**MSRB3 methionine sulfoxide reductase B3, Equus caballus [ENSECAP00000003515]**

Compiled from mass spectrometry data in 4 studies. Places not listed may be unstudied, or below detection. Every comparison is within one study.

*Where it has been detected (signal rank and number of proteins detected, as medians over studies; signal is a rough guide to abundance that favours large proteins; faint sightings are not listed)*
• left atrium: #1000 of 3100 (3 studies, 950 to 1600)
• left ventricle: #1300 of 3600 (2 studies, 930 to 1700)
• right atrium: #1400 of 3900 (2 studies, 1000 to 1900)
• right ventricle: #1700 of 4600 (1 study)
• common digital extensor tendon: #2400 of 3800 (1 study)
• superficial digital flexor tendon: #2700 of 4600 (1 study)
• deep digital flexor tendon: #2600 of 3900 (1 study)